groES, Co-chaperonin GroES, Mycobacteroides abscessus [B1MG61]

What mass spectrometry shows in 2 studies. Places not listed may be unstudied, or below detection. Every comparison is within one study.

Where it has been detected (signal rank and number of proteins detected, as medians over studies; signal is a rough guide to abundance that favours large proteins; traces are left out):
  cultured cells	rank 3 of 2700 (1 study)

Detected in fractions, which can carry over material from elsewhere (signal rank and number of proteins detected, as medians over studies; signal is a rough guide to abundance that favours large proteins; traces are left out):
  16HBE14o- cells, microvesicles (Homo sapiens with Mycobacteroides abscessus)	rank 4 of 4500 (1 study)
  cultured cells, extracellular vesicles	rank 17 of 89 (1 study)